## Nitrososphaera viennensis aniA – Multicopper oxidase type 3

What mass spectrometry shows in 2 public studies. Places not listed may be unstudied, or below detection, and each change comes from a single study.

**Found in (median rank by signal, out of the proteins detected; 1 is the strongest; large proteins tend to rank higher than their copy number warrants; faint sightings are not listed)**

- cultured cells	rank 320 of 1100 (2 studies, 130 to 510)

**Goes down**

- Nitrososphaera viennensis strain EN76 cultures | 0.1 mM vs 2 mM inorganic carbon, with catalase | quantified only in 2 mM C catalase (n=9)
- Nitrososphaera viennensis strain EN76 cultures | 0 mM vs 0.25 mM inorganic carbon, with pyruvate | quantified only in 0.25 mM C pyruvate (n=5)
- Nitrososphaera viennensis strain EN76 cultures | 0.1 mM vs 0.25 mM inorganic carbon, with pyruvate | quantified only in 0.25 mM C pyruvate (n=5)